== FHL2 (Four and a half LIM domains 2) in Equus caballus ==

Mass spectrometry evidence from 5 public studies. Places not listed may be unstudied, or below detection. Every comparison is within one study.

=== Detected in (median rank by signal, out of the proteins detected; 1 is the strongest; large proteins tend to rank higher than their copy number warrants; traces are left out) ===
- left ventricle  rank 270 of 3600 (2 studies, 230 to 300)
- right ventricle  rank 330 of 4600 (1 study)
- left atrium  rank 300 of 3100 (3 studies, 200 to 350)
- right atrium  rank 390 of 3900 (2 studies, 240 to 540)
- myofibroblasts  rank 380 of 3200 (1 study)
- superficial digital flexor tendon  rank 1800 of 4600 (1 study)
- common digital extensor tendon  rank 1800 of 3800 (1 study)
- deep digital flexor tendon  rank 2500 of 3900 (1 study)